# Caenorhabditis elegans ugt-62 – UDP-glucuronosyltransferase

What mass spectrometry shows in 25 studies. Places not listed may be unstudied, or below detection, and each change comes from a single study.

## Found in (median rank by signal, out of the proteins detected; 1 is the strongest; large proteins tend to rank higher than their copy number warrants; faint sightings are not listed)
- intestine; no. 270 of 2100 (1 study)
- young adult; no. 580 of 4900 (3 studies, 410 to 1500)
- larva; no. 550 of 3300 (1 study)
- whole body; no. 1000 of 5100 (5 studies, 190 to 1200)
- whole organism; no. 1000 of 4100 (6 studies, 530 to 2100)
- dauer larva; no. 1000 of 3100 (1 study)
- whole animal; no. 1300 of 4700 (4 studies, 540 to 2300)
- L4 larva; no. 1100 of 1700 (1 study)
- adult worm; no. 1400 of 2100 (1 study)

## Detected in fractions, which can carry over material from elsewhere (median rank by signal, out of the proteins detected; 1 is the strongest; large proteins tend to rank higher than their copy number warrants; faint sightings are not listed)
- whole animal, insoluble fraction; no. 960 of 3900 (1 study)
- whole animal, polysomes; no. 850 of 2900 (1 study)

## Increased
- single whole adult Caenorhabditis elegans worms; adult day 5 vs adult day 1: 2× (n=11)
- whole daf-2(e1370) mutant Caenorhabditis elegans larvae; L3 larvae (exiting dauer) vs dauer larvae: 2.9× (n=3)
- insoluble fraction of lysate from non-synchronized hsp-17 deletion Caenorhabditis elegans heated at 37 °C; added Sip1 vs no added chaperone: 6.6× (n=4)
- whole adult C. elegans worms; daf-2(e1370) vs wild type, both at day 15 of adulthood: 1.6× (n=4)

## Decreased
- single whole adult Caenorhabditis elegans worms; adult day 10 vs adult day 5: 3.1× (n=10)
- whole L1 larvae of Caenorhabditis elegans (wild type N2); UV-B (60 mJ/cm2, 6 h) vs mock treatment: 1.6× (n=5)
- whole L1 larvae of Caenorhabditis elegans lin-52(n771) mutants; UV-B (60 mJ/cm2, 6 h) vs mock treatment: 1.8× (n=5)
- insoluble protein aggregates from Caenorhabditis elegans; day 6 vs day 0, wild type: 2.6× (n=3)
- whole wild-type Caenorhabditis elegans nematodes; urolithin A vs untreated: 1.7× (n=3)
- soluble fraction of lysate from non-synchronized hsp-17 deletion Caenorhabditis elegans heated at 37 °C; added Hsp17 vs no added chaperone: 1.5× (n=4)
- soluble fraction of lysate from non-synchronized hsp-17 deletion Caenorhabditis elegans heated at 37 °C; added Sip1 vs no added chaperone: 4.5× (n=4)
- whole adult C. elegans worms; day 5 vs day 1 of adulthood, wild type: 1.9× (n=4)
- whole adult C. elegans worms; day 15 vs day 1 of adulthood, wild type: 3.1× (n=4)
- whole adult Caenorhabditis elegans worms fed E. coli HT115; ncl-1 RNAi vs control RNAi at adult day 2: 1.8× (n=5)
- whole adult Caenorhabditis elegans worms fed E. coli HT115; ncl-1 RNAi vs control RNAi at adult day 6: 2.3× (n=5)
- whole adult Caenorhabditis elegans worms fed E. coli HT115; ncl-1 RNAi vs control RNAi at adult day 12: 2.2× (n=5)
- whole 4-day-old adult Caenorhabditis elegans EG1285 unc-47p::GFP GABAergic reporter worms; 200 µg/mL silica nanoparticles vs water mock control: 2.3× (n=6)
- whole wild-type Caenorhabditis elegans worms grown on E. coli; metformin (100 mM) vs untreated, in wild-type worms: 1.5× (n=3)

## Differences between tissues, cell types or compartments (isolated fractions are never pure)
- Caenorhabditis elegans; gonad vs intestine, single-worm tissue: 33× lower (n=6)
- Caenorhabditis elegans; gonad vs intestine, tissue pooled from five worms: 100× lower (n=4)
- Caenorhabditis elegans; gonad vs intestine: 210× lower (n=3)